AB hydrolase-1 domain-containing protein (Dmel\CG17097), Drosophila melanogaster

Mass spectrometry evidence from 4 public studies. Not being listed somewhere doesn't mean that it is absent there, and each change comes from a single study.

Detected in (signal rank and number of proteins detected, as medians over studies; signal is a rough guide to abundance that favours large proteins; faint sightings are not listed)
whole body	rank 200 of 4300 (2 studies, 66 to 330)
testis	rank 1300 of 5700 (1 study)

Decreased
dissected guts of adult male Drosophila melanogaster | P. entomophila infection (6 h) vs uninfected | 2.7-fold (n=5)
dissected guts of adult male Drosophila melanogaster | P. entomophila infection (16 h) vs uninfected | 3.2-fold (n=5)